PSPC1 (Paraspeckle component 1), Equus caballus

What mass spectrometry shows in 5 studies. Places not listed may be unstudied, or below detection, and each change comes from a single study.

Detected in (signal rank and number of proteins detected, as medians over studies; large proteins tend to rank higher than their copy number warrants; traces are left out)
superficial digital flexor tendon [rank 550 of 4600 (1 study)]
common digital extensor tendon [rank 530 of 3800 (1 study)]
deep digital flexor tendon [rank 630 of 3900 (1 study)]
myofibroblasts [rank 1100 of 3200 (1 study)]
endometrium [rank 1100 of 2000 (1 study)]
left atrium [rank 2200 of 4500 (1 study)]
articular cartilage [rank 1900 of 3000 (1 study)]
right atrium [rank 2400 of 4800 (1 study)]
left ventricle [rank 2400 of 4500 (1 study)]
right ventricle [rank 2500 of 4600 (1 study)]